# Polar metabolites in kidney of sham-operated C57BL/6 mice (reversed-phase LC-MS, positive mode)

Kidneys were taken from adult male C57BL/6 mice ten days after a sham operation, the control for a unilateral renal ischemia-reperfusion model of the acute-to-chronic kidney injury transition. The mice had received vehicle injections in place of the HIF stabilizer FG-4592. Methanol extracts of the tissue were profiled by untargeted reversed-phase LC-MS in positive ion mode.

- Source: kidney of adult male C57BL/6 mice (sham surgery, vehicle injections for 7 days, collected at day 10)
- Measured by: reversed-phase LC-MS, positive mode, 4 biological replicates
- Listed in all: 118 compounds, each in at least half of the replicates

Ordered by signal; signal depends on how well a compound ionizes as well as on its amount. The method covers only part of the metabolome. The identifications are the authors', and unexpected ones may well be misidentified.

- Phenylalanine
- Betaine
- Tyrosine
- Carnitine
- Creatine
- Pipecolic acid
- Phosphorylcholine
- Methionine
- Threonine
- Tryptophan
- Lysine
- Uracil
- Valine
- Nicotinamide
- Arginine
- Betaine aldehyde
- Pantothenic acid
- Ergothioneine
- Asparagine
- Taurine
- 2-Phenylacetamide
- Creatinine
- Histidine
- S-Adenosylmethionine
- Gentisic acid
- myo-Inositol
- Aminoadipic acid
- Choline
- Hippuric acid
- Glutamine
- Sphingosine
- cis-4-Hydroxy-D-proline
- Guanine
- Spermidine
- Serine
- CAR 16:0
- 5'-Methylthioadenosine
- Phenylacetylglycine
- Phosphoethanolamine
- 2-Dehydropantoic acid
- 1-Methylhistidine
- cGMP
- Guanosine
- 1-Pyrroline-2-carboxylic acid
- Acetylphosphate
- Lauric acid
- Ornithine
- Glucose 1-phosphate
- Sorbitol
- Thiamine
- 5-Phosphonooxy-lysine
- Acetylcholine
- Proline
- Norepinephrine
- 5-Hydroxylysine
- Deoxyuridine
- Riboflavin
- Kynurenic acid
- Thiamine monophosphate
- 1-Methylhistamine
- Leucine
- IMP
- Pyridoxamine 5'-phosphate
- N6-Acetyllysine
- Cytosine
- Linoleic acid
- Retinoyl beta-glucuronide
- Vanillylmandelic acid
- 4-Methyl-5-thiazoleethanol
- Hydrogen phosphate
- Sphinganine
- Uridine
- Se-Methylselenocysteine
- CMP
- S-Adenosylhomocysteine
- Ribose
- Indoleglycerol phosphate
- 2-Aminophenol
- Saccharopine
- 4-Aminobenzoic acid
- Corticosterone
- gamma-Glutamyl-2-aminobutyric acid
- Cystine
- GMP
- Fructose
- Deoxycholic acid
- Uric acid
- 2-Oxobutanoic acid
- N-Acetylglucosamine 1-phosphate — seen in 2 of 4
- Indole
- CDP-choline
- Palmitic acid
- Carnosine
- UMP
- Isoleucine
- Isocitric acid
- Phytosphingosine
- Allocholic acid
- 2,3,4,5-Tetrahydropyridine-2-carboxylic acid
- Argininosuccinic acid
- 3-Dehydrosphinganine
- 2,4-Diaminobutyric acid
- Sucrose
- Cortisol
- 1-Pyrroline-4-hydroxy-2-carboxylate
- Prostaglandin F2alpha
- Deoxycytidine
- 3-Sulfinylpyruvic acid
- gamma-Glutamylcysteine
- Thiamine aldehyde
- 12-Keto-tetrahydro-leukotriene B4
- 5,6-Dihydrothymine
- Palmitoleic acid
- alpha-Tocopherol
- 4'-Phosphopantothenic acid
- Ergocalciferol
- Thymine
- AMP

Betaine, a major osmolyte of the renal medulla, ranks near the top together with carnitine, creatine, phosphorylcholine and free amino acids such as phenylalanine and tyrosine. Annotations come from untargeted database matching, so individual assignments may be uncertain.